Sus scrofa Selenoprotein O (SELENOO)

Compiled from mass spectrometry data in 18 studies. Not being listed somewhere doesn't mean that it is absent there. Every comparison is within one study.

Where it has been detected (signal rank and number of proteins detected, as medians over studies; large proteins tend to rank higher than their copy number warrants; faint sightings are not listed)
• oocytes [#870 of 1700 (1 study)]
• liver [#1400 of 3700 (2 studies, 1300 to 1600)]
• kidney [#1400 of 3300 (1 study)]
• left ventricle [#1800 of 5000 (1 study)]
• right ventricle [#1800 of 5000 (1 study)]
• left atrium [#2100 of 5200 (1 study)]
• heart [#1400 of 2400 (1 study)]
• heart left ventricle [#1800 of 3500 (1 study)]
• right atrium [#2200 of 5200 (1 study)]
• endometrium [#2400 of 5100 (1 study)]
• lung [#2300 of 4600 (1 study)]
• ileum [#2200 of 3300 (1 study)]
• jejunum [#2300 of 3500 (1 study)]
• cerebral cortex [#2700 of 4600 (1 study)]
• duodenum [#2300 of 3500 (1 study)]
• cecum [#2400 of 3500 (1 study)]
• pancreas [#3500 of 6900 (1 study)]
• caudate nucleus [#3100 of 5100 (1 study)]
• anterior pituitary cells [#3600 of 6400 (1 study)]
• pituitary gland [#4000 of 6400 (1 study)]
• longissimus dorsi muscle [#3500 of 5100 (1 study)]
• lung [#4200 of 6100 (1 study)]
• pancreatic ductal organoids [#5200 of 8300 (1 study)]

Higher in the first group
• 6 months vs 0 months old, large-body Lijiang pigs, in longissimus dorsi muscle of large-body Lijiang pigs: 1.6-fold (n=3)
• 6 months vs 0 months old, small-body Lijiang pigs, in longissimus dorsi muscle of small-body Lijiang pigs: 1.9-fold (n=3)

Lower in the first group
• Duchenne muscular dystrophy model (DMD exon 52 deletion) vs wild type, in skeletal muscle (tibialis cranialis) of 3.5-month-old pigs: 1.7-fold (n=3)